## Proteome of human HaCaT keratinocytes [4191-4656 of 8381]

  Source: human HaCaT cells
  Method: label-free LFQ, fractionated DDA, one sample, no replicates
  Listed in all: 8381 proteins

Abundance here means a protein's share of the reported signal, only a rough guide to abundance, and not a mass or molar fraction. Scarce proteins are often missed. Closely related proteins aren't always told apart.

gene name	accession	name	abundance (ppm)
LYPLAL1	Q5VWZ2	Lysophospholipase-like protein 1	16
RIOK1	Q9BRS2	Serine/threonine-protein kinase RIO1	16
WDR47	O94967	WD repeat-containing protein 47	16
PEX16	Q9Y5Y5	Peroxisomal membrane protein PEX16	16
DDA1	Q9BW61	DET1- and DDB1-associated protein 1	16
PHKG2	P15735	Phosphorylase b kinase gamma catalytic chain, liver/testis isoform	16
RRAGC/RRAGD	Q9HB90	Ras-related GTP-binding protein C	16
DCTD	P32321	Deoxycytidylate deaminase	16
CDK13	Q14004	Cyclin-dependent kinase 13	16
KMT2D	O14686	Histone-lysine N-methyltransferase 2D	16
MAPKAPK5	Q8IW41	MAP kinase-activated protein kinase 5	16
MGA	Q8IWI9	MAX gene-associated protein	16
CEPT1	Q9Y6K0	Choline/ethanolaminephosphotransferase 1	16
EIF4ENIF1	Q9NRA8	Eukaryotic translation initiation factor 4E transporter	16
CEP250	Q9BV73	Centrosome-associated protein CEP250	16
CLSPN	Q9HAW4	Claspin	16
RABIF	P47224	Guanine nucleotide exchange factor MSS4	16
TRIM21	P19474	E3 ubiquitin-protein ligase TRIM21	16
USP34	Q70CQ2	Ubiquitin carboxyl-terminal hydrolase 34	16
PROM2	Q8N271	Prominin-2	16
NOA1	Q8NC60	Nitric oxide-associated protein 1	16
TMBIM1	Q969X1	Protein lifeguard 3	16
SMARCD1	Q96GM5	SWI/SNF-related matrix-associated actin-dependent regulator of chromatin subfamily D member 1	16
MLST8	Q9BVC4	Target of rapamycin complex subunit LST8	16
SLC25A17	O43808	Peroxisomal membrane protein PMP34	16
SDF2	Q99470	Stromal cell-derived factor 2	16
CYSRT1	A8MQ03	Cysteine-rich tail protein 1	16
OASL	Q15646	2'-5'-oligoadenylate synthase-like protein	16
LZTS2	Q9BRK4	Leucine zipper putative tumor suppressor 2	16
MAPK13	O15264	Mitogen-activated protein kinase 13	16
TTC19	Q6DKK2	Tetratricopeptide repeat protein 19, mitochondrial	16
MT-ND5	P03915	NADH-ubiquinone oxidoreductase chain 5	16
OXR1	Q8N573	Oxidation resistance protein 1	16
RNF113A	O15541	E3 ubiquitin-protein ligase RNF113A	16
RPS19BP1	Q86WX3	Active regulator of SIRT1	16
COPS7B	Q9H9Q2	COP9 signalosome complex subunit 7b	16
GBP2	P32456	Guanylate-binding protein 2	16
CAPN7	Q9Y6W3	Calpain-7	16
FGD4	Q96M96	FYVE, RhoGEF and PH domain-containing protein 4	16
PRORP	O15091	Mitochondrial ribonuclease P catalytic subunit	16
SLC35A4	L0R6Q1	SLC35A4 upstream open reading frame protein	16
PLOD2	O00469	Procollagen-lysine,2-oxoglutarate 5-dioxygenase 2	16
PKN1	Q16512	Serine/threonine-protein kinase N1	16
TAF4	O00268	Transcription initiation factor TFIID subunit 4	16
NFKBIB	Q15653	NF-kappa-B inhibitor beta	16
CCDC9	Q9Y3X0	Coiled-coil domain-containing protein 9	16
CXXC1	Q9P0U4	CXXC-type zinc finger protein 1	16
ARMC1	Q9NVT9	Armadillo repeat-containing protein 1	16
B4E2P4	B4E2P4	cDNA FLJ58474, highly similar to Xaa-Pro aminopeptidase 1	16
ARHGAP12	Q8IWW6	Rho GTPase-activating protein 12	16
PRPF18	Q99633	Pre-mRNA-splicing factor 18	16
SNX4	O95219	Sorting nexin-4	16
UGT8	Q16880	2-hydroxyacylsphingosine 1-beta-galactosyltransferase	16
MRPL34	Q9BQ48	Large ribosomal subunit protein bL34m	16
LPCAT4	Q643R3	Lysophospholipid acyltransferase LPCAT4	16
CASP7	P55210	Caspase-7	16
TOMM6	Q96B49	Mitochondrial import receptor subunit TOM6 homolog	16
CLCC1	Q96S66	Chloride channel CLIC-like protein 1	16
VAMP2	P63027	Vesicle-associated membrane protein 2	16
WASHC3	Q9Y3C0	WASH complex subunit 3	16
GM2A	P17900	Ganglioside GM2 activator	16
AMDHD2	Q9Y303	N-acetylglucosamine-6-phosphate deacetylase	16
CGGBP1	Q9UFW8	CGG triplet repeat-binding protein 1	16
CCNA2	P20248	Cyclin-A2	16
APOOL	Q6UXV4	MICOS complex subunit MIC27	16
MRPL53	Q96EL3	Large ribosomal subunit protein mL53	16
LRRC20	Q8TCA0	Leucine-rich repeat-containing protein 20	16
CCDC12	Q8WUD4	Coiled-coil domain-containing protein 12	16
MBLAC2	Q68D91	Acyl-coenzyme A thioesterase MBLAC2	16
PDZD11	Q5EBL8	PDZ domain-containing protein 11	16
C11orf54	Q9H0W9	Ester hydrolase C11orf54	16
NBEAL2	Q6ZNJ1	Neurobeachin-like protein 2	16
KLHDC4	Q8TBB5	Kelch domain-containing protein 4	16
CEP295	Q9C0D2	Centrosomal protein of 295 kDa	16
UBE2E2	Q96LR5	Ubiquitin-conjugating enzyme E2 E2	16
SNUPN	O95149	Snurportin-1	16
SAP130	Q9H0E3	Histone deacetylase complex subunit SAP130	16
ARPC1A	Q92747	Actin-related protein 2/3 complex subunit 1A	16
CEP97	Q8IW35	Centrosomal protein of 97 kDa	16
DSN1	Q9H410	Kinetochore-associated protein DSN1 homolog	16
OSBPL5	Q9H0X9	Oxysterol-binding protein-related protein 5	16
SNAPIN	O95295	SNARE-associated protein Snapin	16
NOTCH1	P46531	Neurogenic locus notch homolog protein 1	16
PHKA1	P46020	Phosphorylase b kinase regulatory subunit alpha, skeletal muscle isoform	16
STAP2	Q9UGK3	Signal-transducing adaptor protein 2	16
CGAS	Q8N884	Cyclic GMP-AMP synthase	16
TMED1	Q13445	Transmembrane emp24 domain-containing protein 1	16
DNM1	Q05193	Dynamin-1	16
C17orf75	Q9HAS0	Protein Njmu-R1	16
AKT2	A0A0U4CQG9	non-specific serine/threonine protein kinase	16
DEF6	Q9H4E7	Differentially expressed in FDCP 6 homolog	16
IGFBP6	P24592	Insulin-like growth factor-binding protein 6	16
SRBD1	Q8N5C6	S1 RNA-binding domain-containing protein 1	16
TSC1	A0A1V1FGH6	Hamartin	16
MOCS3	O95396	Adenylyltransferase and sulfurtransferase MOCS3	16
MAK16	Q9BXY0	Protein MAK16 homolog	16
CD70	P32970	CD70 antigen	16
ACP2	P11117	Lysosomal acid phosphatase	16
AKT1S1	Q96B36	Proline-rich AKT1 substrate 1	16
VKORC1L1	A0A3B3ISV4	vitamin-K-epoxide reductase (warfarin-sensitive)	16
EGLN1	Q9GZT9	Egl nine homolog 1	16
CYTH2	Q99418	Cytohesin-2	16
TDP1	Q9NUW8	Tyrosyl-DNA phosphodiesterase 1	16
CCDC43	Q96MW1	Coiled-coil domain-containing protein 43	16
HECTD4	Q9Y4D8	Probable E3 ubiquitin-protein ligase HECTD4	16
SETDB1	Q15047	Histone-lysine N-methyltransferase SETDB1	16
FHIP2A	Q5W0V3	FHF complex subunit HOOK interacting protein 2A	16
ACYP1	P07311	Acylphosphatase-1	16
SCAMP1	O15126	Secretory carrier-associated membrane protein 1	16
TRAF6	Q9Y4K3	TNF receptor-associated factor 6	16
GFM2	Q969S9	Ribosome-releasing factor 2, mitochondrial	16
RILPL1	Q5EBL4	RILP-like protein 1	16
ABCC5	O15440	ATP-binding cassette sub-family C member 5	16
NECAP1	Q8NC96	Adaptin ear-binding coat-associated protein 1	16
SCPEP1	Q9HB40	Retinoid-inducible serine carboxypeptidase	16
SNF8	Q96H20	Vacuolar-sorting protein SNF8	16
DHRS7B	Q6IAN0	Dehydrogenase/reductase SDR family member 7B	16
MRPL20	Q9BYC9	Large ribosomal subunit protein bL20m	16
CPSF4	O95639	Cleavage and polyadenylation specificity factor subunit 4	16
HMGCL	P35914	Hydroxymethylglutaryl-CoA lyase, mitochondrial	16
C11orf98	E9PRG8	Uncharacterized protein C11orf98	16
MUC16	Q8WXI7	Mucin-16	16
BCL10	O95999	B-cell lymphoma/leukemia 10	16
ATP6AP1	Q15904	V-type proton ATPase subunit S1	16
MRPS15	P82914	Small ribosomal subunit protein uS15m	16
ENOPH1	Q9UHY7	Enolase-phosphatase E1	15
CHEK1	O14757	Serine/threonine-protein kinase Chk1	15
KANK2	Q63ZY3	KN motif and ankyrin repeat domain-containing protein 2	15
CDCA3	Q99618	Cell division cycle-associated protein 3	15
FAM234A	Q9H0X4	Protein FAM234A	15
SUPT4H1	P63272	Transcription elongation factor SPT4	15
GATD1	Q8NB37	Glutamine amidotransferase-like class 1 domain-containing protein 1	15
FADS1	A0A0A0MR51	Acyl-CoA (8-3)-desaturase	15
ANAPC5	Q9UJX4	Anaphase-promoting complex subunit 5	15
ATG2B	Q96BY7	Autophagy-related protein 2 homolog B	15
STK11IP	Q8N1F8	Serine/threonine-protein kinase 11-interacting protein	15
FRY	Q5TBA9	Protein furry homolog	15
TCF12	Q99081	Transcription factor 12	15
PLSCR1	O15162	Phospholipid scramblase 1	15
TADA2B	Q86TJ2	Transcriptional adapter 2-beta	15
AKAP11	Q9UKA4	A-kinase anchor protein 11	15
RANBP10	Q6VN20	Ran-binding protein 10	15
LATS1	O95835	Serine/threonine-protein kinase LATS1	15
HPS3	Q969F9	BLOC-2 complex member HPS3	15
FKBP5	Q13451	Peptidyl-prolyl cis-trans isomerase FKBP5	15
ISCA2	Q86U28	Iron-sulfur cluster assembly 2 homolog, mitochondrial	15
UBP1	Q9NZI7	Upstream-binding protein 1	15
RASA4/RASA4B	O43374	Ras GTPase-activating protein 4	15
CRAT	P43155	Carnitine O-acetyltransferase	15
SENP1	Q9P0U3	Sentrin-specific protease 1	15
CFAP298	P57076	Cilia- and flagella-associated protein 298	15
GSTT2B/GSTT2	P0CG30	Glutathione S-transferase theta-2B	15
RALGAPB	Q86X10	Ral GTPase-activating protein subunit beta	15
HDDC3	Q8N4P3	Guanosine-3',5'-bis(diphosphate) 3'-pyrophosphohydrolase MESH1	15
SRGAP1	Q7Z6B7	SLIT-ROBO Rho GTPase-activating protein 1	15
PPP1R9B	Q96SB3	Neurabin-2	15
GPX2	P18283	Glutathione peroxidase 2	15
CDH13	P55290	Cadherin-13	15
GEMIN2	O14893	Gem-associated protein 2	15
VPS37A	Q8NEZ2	Vacuolar protein sorting-associated protein 37A	15
TMEM256	Q8N2U0	Transmembrane protein 256	15
ALG5	Q9Y673	Dolichyl-phosphate beta-glucosyltransferase	15
VPS41	P49754	Vacuolar protein sorting-associated protein 41 homolog	15
MAPKAPK3	Q16644	MAP kinase-activated protein kinase 3	15
SKA1	Q96BD8	SKA complex subunit 1	15
QRSL1	Q9H0R6	Glutamyl-tRNA(Gln) amidotransferase subunit A, mitochondrial	15
MRPL22	Q9NWU5	Large ribosomal subunit protein uL22m	15
ITSN1	Q15811	Intersectin-1	15
ATM	Q13315	Serine-protein kinase ATM	15
SNX8	Q9Y5X2	Sorting nexin-8	15
NUDT4	Q9NZJ9	Diphosphoinositol polyphosphate phosphohydrolase 2	15
DNASE2	O00115	Deoxyribonuclease-2-alpha	15
ZFP36L2	P47974	mRNA decay activator protein ZFP36L2	15
NUFIP1	Q9UHK0	FMR1-interacting protein NUFIP1	15
PRKAB1	Q9Y478	5'-AMP-activated protein kinase subunit beta-1	15
MKRN2	Q9H000	E3 ubiquitin-protein ligase makorin-2	15
ATG7	O95352	Ubiquitin-like modifier-activating enzyme ATG7	15
CD46	P15529	Membrane cofactor protein	15
THNSL1	Q8IYQ7	Threonine synthase-like 1	15
ARHGAP21	Q5T5U3	Rho GTPase-activating protein 21	15
FUNDC2	Q9BWH2	FUN14 domain-containing protein 2	15
PPP1R11	O60927	E3 ubiquitin-protein ligase PPP1R11	15
SERINC1	Q9NRX5	Serine incorporator 1	15
WDR4	P57081	tRNA (guanine-N(7)-)-methyltransferase non-catalytic subunit WDR4	15
PPM1B	O75688	Protein phosphatase 1B	15
UBL7	Q96S82	Ubiquitin-like protein 7	15
GGA3	Q9NZ52	ADP-ribosylation factor-binding protein GGA3	15
TSPAN15	O95858	Tetraspanin-15	15
ARHGAP11A	Q6P4F7	Rho GTPase-activating protein 11A	15
CRYBG2	Q8N1P7	Beta/gamma crystallin domain-containing protein 2	15
MRPS33	Q9Y291	Small ribosomal subunit protein mS33	15
HAUS6	Q7Z4H7	HAUS augmin-like complex subunit 6	15
MAX	P61244	Protein max	15
PAPSS2	O95340	Bifunctional 3'-phosphoadenosine 5'-phosphosulfate synthase 2	15
DMAC1	Q96GE9	Distal membrane-arm assembly complex protein 1	15
PANK2	Q9BZ23	Pantothenate kinase 2, mitochondrial	15
MIB1	Q86YT6	E3 ubiquitin-protein ligase MIB1	15
STK38L	Q9Y2H1	Serine/threonine-protein kinase 38-like	15
ASF1B	Q9NVP2	Histone chaperone ASF1B	15
ENDOG	Q14249	Endonuclease G, mitochondrial	15
SCAMP4	Q969E2	Secretory carrier-associated membrane protein 4	15
DUS1L	Q6P1R4	tRNA-dihydrouridine(16/17) synthase [NAD(P)(+)]-like	15
FIG4	Q92562	Polyphosphoinositide phosphatase	15
TAX1BP1	Q86VP1	Tax1-binding protein 1	15
IFT74	Q96LB3	Intraflagellar transport protein 74 homolog	15
INTS9	Q9NV88	Integrator complex subunit 9	15
PHKB	Q93100	Phosphorylase b kinase regulatory subunit beta	15
HDDC2	Q7Z4H3	5'-deoxynucleotidase HDDC2	15
GTF2H2/GTF2H2C	Q13888	General transcription factor IIH subunit 2	15
NAA30	Q147X3	N-alpha-acetyltransferase 30	15
GNA15	P30679	Guanine nucleotide-binding protein subunit alpha-15	15
NSD2	O96028	Histone-lysine N-methyltransferase NSD2	15
URGCP	Q8TCY9	Up-regulator of cell proliferation	15
DOCK1	Q14185	Dedicator of cytokinesis protein 1	15
PTRH2	Q9Y3E5	Peptidyl-tRNA hydrolase 2, mitochondrial	15
EXD2	Q9NVH0	Exonuclease 3'-5' domain-containing protein 2	15
HOOK2	Q96ED9	Protein Hook homolog 2	15
RIOK2	Q9BVS4	Serine/threonine-protein kinase RIO2	15
TFAP2C	Q92754	Transcription factor AP-2 gamma	15
CDCA5	Q96FF9	Sororin	15
CNKSR1	Q969H4	Connector enhancer of kinase suppressor of ras 1	15
SZRD1	Q7Z422	SUZ RNA-binding domain-containing	15
SFT2D2	O95562	Vesicle transport protein SFT2B	15
CARD11	Q9BXL7	Caspase recruitment domain-containing protein 11	15
WAC	Q9BTA9	WW domain-containing adapter protein with coiled-coil	15
C3UMV2	C3UMV2	EWSR1/NFATC2 fusion protein	15
NES	P48681	Nestin	15
MTMR2	Q13614	Phosphatidylinositol-3,5-bisphosphate 3-phosphatase MTMR2	15
TNRC6B	Q9UPQ9	Trinucleotide repeat-containing gene 6B protein	15
LGMN	Q99538	Legumain	15
MAEA	Q7L5Y9	E3 ubiquitin-protein transferase MAEA	15
GALNS	P34059	N-acetylgalactosamine-6-sulfatase	15
CCNL1	Q9UK58	Cyclin-L1	15
PHF8	Q9UPP1	Histone lysine demethylase PHF8	15
ASF1A	Q9Y294	Histone chaperone ASF1A	15
TMEM245	Q9H330	Transmembrane protein 245	14
NOPCHAP1	Q8N5I9	NOP protein chaperone 1	14
MAP3K20	Q9NYL2	Mitogen-activated protein kinase kinase kinase 20	14
IGSF3	O75054	Immunoglobulin superfamily member 3	14
PARP14	Q460N5	Protein mono-ADP-ribosyltransferase PARP14	14
MIS18BP1	Q6P0N0	Mis18-binding protein 1	14
FRMD8	Q9BZ67	FERM domain-containing protein 8	14
POLR2K	P53803	DNA-directed RNA polymerases I, II, and III subunit RPABC4	14
CTH	P32929	Cystathionine gamma-lyase	14
COPZ2	Q9P299	Coatomer subunit zeta-2	14
AIFM2	Q9BRQ8	Ferroptosis suppressor protein 1	14
ARHGAP27	Q6ZUM4	Rho GTPase-activating protein 27	14
CDC45	O75419	Cell division control protein 45 homolog	14
STING1	Q86WV6	Stimulator of interferon genes protein	14
RRAGA	Q7L523	Ras-related GTP-binding protein A	14
EPN1	Q9Y6I3	Epsin-1	14
CETN2	P41208	Centrin-2	14
GUSB	P08236	Beta-glucuronidase	14
LENG9	A0A087WVD1	Leukocyte receptor cluster member 9	14
WASH3P/WASH2P/WASHC1	C4AMC7	Putative WAS protein family homolog 3	14
NOS1	P29475	Nitric oxide synthase 1	14
KRT73	Q86Y46	Keratin, type II cytoskeletal 73	14
MYLK	Q15746	Myosin light chain kinase, smooth muscle	14
TOX4	O94842	TOX high mobility group box family member 4	14
BTBD10	Q9BSF8	BTB/POZ domain-containing protein 10	14
ACP6	Q9NPH0	Lysophosphatidic acid phosphatase type 6	14
GINS3	Q9BRX5	DNA replication complex GINS protein PSF3	14
NARS	K7ENF0		14
LRRC8D	Q7L1W4	Volume-regulated anion channel subunit LRRC8D	14
ISOC2	Q96AB3	Isochorismatase domain-containing protein 2	14
ENY2	Q9NPA8	Transcription and mRNA export factor ENY2	14
RB1CC1	Q8TDY2	RB1-inducible coiled-coil protein 1	14
RNGTT	O60942	mRNA-capping enzyme	14
COQ3	Q9NZJ6	Ubiquinone biosynthesis O-methyltransferase, mitochondrial	14
LDLR	P01130	Low-density lipoprotein receptor	14
CLPTM1L	Q96KA5	Lipid scramblase CLPTM1L	14
YIPF3	Q9GZM5	Protein YIPF3	14
TCP11L1	Q9NUJ3	T-complex protein 11-like protein 1	14
POLG	P54098	DNA polymerase subunit gamma-1	14
IFI35	P80217	Interferon-induced 35 kDa protein	14
AP1S1	P61966	AP-1 complex subunit sigma-1A	14
TRAPPC5	Q8IUR0	Trafficking protein particle complex subunit 5	14
BRI3BP	Q8WY22	BRI3-binding protein	14
DNAH1	Q9P2D7	Dynein axonemal heavy chain 1	14
PRKACA	P17612	cAMP-dependent protein kinase catalytic subunit alpha	14
NSL1	Q96IY1	Kinetochore-associated protein NSL1 homolog	14
VRK2	Q86Y07	Serine/threonine-protein kinase VRK2	14
SHROOM3	Q8TF72	Protein Shroom3	14
BOLA1	Q9Y3E2	BolA-like protein 1	14
SHOC2	Q9UQ13	Leucine-rich repeat protein SHOC-2	14
ADGRE5	P48960	Adhesion G protein-coupled receptor E5	14
PIBF1	Q8WXW3	Progesterone-induced-blocking factor 1	14
ST14	Q9Y5Y6	Suppressor of tumorigenicity 14 protein	14
INPP5K	Q9BT40	Inositol polyphosphate 5-phosphatase K	14
FXYD5	Q96DB9	FXYD domain-containing ion transport regulator 5	14
DYSF	O75923	Dysferlin	14
SAV1	Q9H4B6	Protein salvador homolog 1	14
KIF15	Q9NS87	Kinesin-like protein KIF15	14
ERG28	Q9UKR5	Ergosterol biosynthetic protein 28 homolog	14
OTUD6B	Q8N6M0	Deubiquitinase OTUD6B	14
NFYC	Q13952	Nuclear transcription factor Y subunit gamma	14
CRYZL1	O95825	Quinone oxidoreductase-like protein 1	14
SPAST	Q9UBP0	Spastin	14
PLBD1	Q6P4A8	Phospholipase B-like 1	14
FMNL2	Q96PY5	Formin-like protein 2	14
ZNF644	Q9H582	Zinc finger protein 644	14
RABGAP1L	Q5R372	Rab GTPase-activating protein 1-like	14
HINT3	Q9NQE9	Adenosine 5'-monophosphoramidase HINT3	14
FIGNL1	Q6PIW4	Fidgetin-like protein 1	14
PSEN1	P49768	Presenilin-1	14
CACTIN	Q8WUQ7	Splicing factor Cactin	14
PDCD2	Q16342	Programmed cell death protein 2	14
TDRD3	Q9H7E2	Tudor domain-containing protein 3	14
COMMD4	Q9H0A8	COMM domain-containing protein 4	14
XDH	P47989	Xanthine dehydrogenase/oxidase	14
ARHGAP23	Q9P227	Rho GTPase-activating protein 23	14
HSBP1	O75506	Heat shock factor-binding protein 1	14
TMT1A	Q9H8H3	Thiol S-methyltransferase TMT1A	14
MED24	O75448	Mediator of RNA polymerase II transcription subunit 24	14
RAB27A	P51159	Ras-related protein Rab-27A	14
TRIM4	Q9C037	E3 ubiquitin-protein ligase TRIM4	14
CALB2	P22676	Calretinin	14
MIF4GD	A9UHW6	MIF4G domain-containing protein	14
RP2	O75695	Protein XRP2	14
ESPL1	Q14674	Separin	14
CDCA2	Q69YH5	Cell division cycle-associated protein 2	14
ARMC8	Q8IUR7	Armadillo repeat-containing protein 8	14
DPP8	Q6V1X1	Dipeptidyl peptidase 8	14
ATP6AP2	O75787	Renin receptor	14
E2k	Q16187	Dihydrolipoyllysine-residue succinyltransferase component of 2-oxoglutarate dehydrogenase complex, mitochondrial	14
CETN3	O15182	Centrin-3	14
SP1	P08047	Transcription factor Sp1	14
MICU2	Q8IYU8	Calcium uptake protein 2, mitochondrial	14
MAST4	O15021	Microtubule-associated serine/threonine-protein kinase 4	14
KAT8	Q9H7Z6	Histone acetyltransferase KAT8	14
TIMM29	Q9BSF4	Mitochondrial import inner membrane translocase subunit Tim29	14
CCM2	Q9BSQ5	Cerebral cavernous malformations 2 protein	14
ZNF451	Q9Y4E5	E3 SUMO-protein ligase ZNF451	14
TLK2	Q86UE8	Serine/threonine-protein kinase tousled-like 2	14
BAK1	Q16611	Bcl-2 homologous antagonist/killer	14
CCDC85C	A6NKD9	Coiled-coil domain-containing protein 85C	14
PPP1R13B	Q96KQ4	Apoptosis-stimulating of p53 protein 1	14
KIF3A	Q9Y496	Kinesin-like protein KIF3A	14
PIK3C3	Q8NEB9	Phosphatidylinositol 3-kinase catalytic subunit type 3	14
CNOT7	Q9UIV1	CCR4-NOT transcription complex subunit 7	14
EFEMP1	Q12805	EGF-containing fibulin-like extracellular matrix protein 1	14
IFT25	Q9Y547	Intraflagellar transport protein 25 homolog	14
ELMOD2	Q8IZ81	ELMO domain-containing protein 2	14
RNASET2	O00584	Ribonuclease T2	14
C8orf33	Q9H7E9	UPF0488 protein C8orf33	14
RPP38	P78345	Ribonuclease P protein subunit p38	14
WDR6	Q9NNW5	tRNA (34-2'-O)-methyltransferase regulator WDR6	14
MED16	Q9Y2X0	Mediator of RNA polymerase II transcription subunit 16	14
GALM	Q96C23	Galactose mutarotase	13
BABAM2	Q9NXR7	BRISC and BRCA1-A complex member 2	13
GOLPH3L	Q9H4A5	Golgi phosphoprotein 3-like	13
GAA	P10253	Lysosomal alpha-glucosidase	13
PPP1R21	Q6ZMI0	Protein phosphatase 1 regulatory subunit 21	13
HS2ST1	Q7LGA3	Heparan sulfate 2-O-sulfotransferase 1	13
NOL12	Q9UGY1	Nucleolar protein 12	13
RPS6KB2	Q9UBS0	Ribosomal protein S6 kinase beta-2	13
RAP1A	P62834	Ras-related protein Rap-1A	13
GIT2	R4GNG3	GIT ArfGAP 2	13
BCL2L1	Q07817	Bcl-2-like protein 1	13
CMC2	Q9NRP2	COX assembly mitochondrial protein 2 homolog	13
ARK2N	Q96B23	Protein ARK2N	13
GPAT3	Q53EU6	Glycerol-3-phosphate acyltransferase 3	13
INIP	Q9NRY2	SOSS complex subunit C	13
ZNF687	Q8N1G0	Zinc finger protein 687	13
CNNM4	Q6P4Q7	Metal transporter CNNM4	13
AMOTL2	Q9Y2J4	Angiomotin-like protein 2	13
WDR73	Q6P4I2	Integrator complex assembly factor WDR73	13
BAD	Q92934	Bcl2-associated agonist of cell death	13
ATPAF1	Q5TC12	ATP synthase mitochondrial F1 complex assembly factor 1	13
GALNT1	Q10472	Polypeptide N-acetylgalactosaminyltransferase 1	13
LMF2	Q9BU23	Lipase maturation factor 2	13
MRPL2	Q5T653	Large ribosomal subunit protein uL2m	13
SOX13	Q9UN79	Transcription factor SOX-13	13
ARHGEF40	Q8TER5	Rho guanine nucleotide exchange factor 40	13
Q59FZ8	Q59FZ8	LIM and SH3 domain protein 1	13
PTPN2	P17706	Tyrosine-protein phosphatase non-receptor type 2	13
PRCP	P42785	Lysosomal Pro-X carboxypeptidase	13
WARS2	Q9UGM6	Tryptophan--tRNA ligase, mitochondrial	13
PLEKHF2	Q9H8W4	Pleckstrin homology domain-containing family F member 2	13
DYM	Q7RTS9	Dymeclin	13
GOLM2	Q6P4E1	Protein GOLM2	13
ELMO2	Q96JJ3	Engulfment and cell motility protein 2	13
DENND4C	Q5VZ89	DENN domain-containing protein 4C	13
DCBLD2	Q96PD2	Discoidin, CUB and LCCL domain-containing protein 2	13
AKT1	P31749	RAC-alpha serine/threonine-protein kinase	13
CHCHD6	Q9BRQ6	MICOS complex subunit MIC25	13
SLC5A6	Q9Y289	Sodium-dependent multivitamin transporter	13
EXPH5	Q8NEV8	Exophilin-5	13
REEP4	Q9H6H4	Receptor expression-enhancing protein 4	13
CAPNS2	Q96L46	Calpain small subunit 2	13
MRPL32	Q9BYC8	Large ribosomal subunit protein bL32m	13
TMEM223	A0PJW6	Transmembrane protein 223	13
ZFYVE16	Q7Z3T8	Zinc finger FYVE domain-containing protein 16	13
ZDHHC13	Q8IUH4	Palmitoyltransferase ZDHHC13	13
PPP1R14C	Q8TAE6	Protein phosphatase 1 regulatory subunit 14C	13
ATG2A	Q2TAZ0	Autophagy-related protein 2 homolog A	13
SPRYD7	Q5W111	SPRY domain-containing protein 7	13
ZMYM2	Q9UBW7	Zinc finger MYM-type protein 2	13
MB21D2	Q8IYB1	Nucleotidyltransferase MB21D2	13
ANK2	Q01484	Ankyrin-2	13
NCOA7	H0UI55		13
RAB5B	P61020	Ras-related protein Rab-5B	13
RREB1	Q92766	Ras-responsive element-binding protein 1	13
COMMD5	Q9GZQ3	COMM domain-containing protein 5	13
YIPF6	Q96EC8	Protein YIPF6	13
UNC93B1	Q9H1C4	Protein unc-93 homolog B1	13
TRABD	Q9H4I3	TraB domain-containing protein	13
NDOR1	Q9UHB4	NADPH-dependent diflavin oxidoreductase 1	13
ZNF593	O00488	Zinc finger protein 593	13
ZNF318	Q5VUA4	Zinc finger protein 318	13
TSPAN1	O60635	Tetraspanin-1	13
AGPAT2	O15120	1-acyl-sn-glycerol-3-phosphate acyltransferase beta	13
FOCAD	Q5VW36	Focadhesin	13
PDZD8	Q8NEN9	PDZ domain-containing protein 8	13
HSPA12A	O43301	Heat shock 70 kDa protein 12A	13
TTPAL	Q9BTX7	Alpha-tocopherol transfer protein-like	13
HACL1	Q9UJ83	2-hydroxyacyl-CoA lyase 1	13
FIBP	O43427	Acidic fibroblast growth factor intracellular-binding protein	13
ADAM15	Q13444	Disintegrin and metalloproteinase domain-containing protein 15	13
POGLUT1	Q8NBL1	Protein O-glucosyltransferase 1	13
BUB1	O43683	Mitotic checkpoint serine/threonine-protein kinase BUB1	13
STX16	O14662	Syntaxin-16	13
CDYL	Q9Y232	Chromodomain Y-like protein	13
MTG1	U3KQ69	Mitochondrial GTPase 1	13
MRPS11	P82912	Small ribosomal subunit protein uS11m	13
POLQ	O75417	DNA polymerase theta	13
RALGAPA1	Q6GYQ0	Ral GTPase-activating protein subunit alpha-1	13
CASC3	O15234	Protein CASC3	13
RBM33	Q96EV2	RNA-binding protein 33	13
PLD1	Q13393	Phospholipase D1	13
GFER	P55789	FAD-linked sulfhydryl oxidase ALR	13
HDAC6	Q9UBN7	Protein deacetylase HDAC6	13
AKAP10	O43572	A-kinase anchor protein 10, mitochondrial	13
NAA20	P61599	N-alpha-acetyltransferase 20	13
TNC	P24821	Tenascin	13
SYK	P43405	Tyrosine-protein kinase SYK	13
HEATR6	Q6AI08	HEAT repeat-containing protein 6	13
MED25	Q71SY5	Mediator of RNA polymerase II transcription subunit 25	13
WRAP53	Q9BUR4	Telomerase Cajal body protein 1	13
CARD10	Q9BWT7	Caspase recruitment domain-containing protein 10	13
EP300	Q09472	Histone acetyltransferase p300	13
ZMYM3	Q14202	Zinc finger MYM-type protein 3	13
EMC4	Q5J8M3	ER membrane protein complex subunit 4	13
DCAKD	Q8WVC6	Dephospho-CoA kinase domain-containing protein	13
EZH2	Q15910	Histone-lysine N-methyltransferase EZH2	13
MAIP1	Q8WWC4	m-AAA protease-interacting protein 1, mitochondrial	13
AXL	P30530	Tyrosine-protein kinase receptor UFO	13
TLE1	Q04724	Transducin-like enhancer protein 1	13
ARAF	P10398	Serine/threonine-protein kinase A-Raf	13
NDUFB1	O75438	NADH dehydrogenase [ubiquinone] 1 beta subcomplex subunit 1	13
SFXN2	Q96NB2	Sideroflexin-2	13
NME3	Q13232	Nucleoside diphosphate kinase 3	13
ALS2CL	Q60I27	ALS2 C-terminal-like protein	13
SASH1	O94885	SAM and SH3 domain-containing protein 1	13
TUBAL3	A6NHL2	Tubulin alpha chain-like 3	13
RMND5A	Q9H871	E3 ubiquitin-protein transferase RMND5A	13
MAP2K7	O14733	Dual specificity mitogen-activated protein kinase kinase 7	13
CCP110	O43303	Centriolar coiled-coil protein of 110 kDa	13
C5orf22	Q49AR2	UPF0489 protein C5orf22	13
TMUB1	Q9BVT8	Transmembrane and ubiquitin-like domain-containing protein 1	13
FTSJ1	Q9UET6	tRNA (cytidine(32)/guanosine(34)-2'-O)-methyltransferase	13
GTF2H1	P32780	General transcription factor IIH subunit 1	13
DPY19L1	Q2PZI1	Protein C-mannosyl-transferase DPY19L1	13
TIMM23/TIMM23B	O14925	Mitochondrial import inner membrane translocase subunit Tim23	13
CLDND1	Q9NY35	Claudin domain-containing protein 1	13
GAN	Q9H2C0	Gigaxonin	13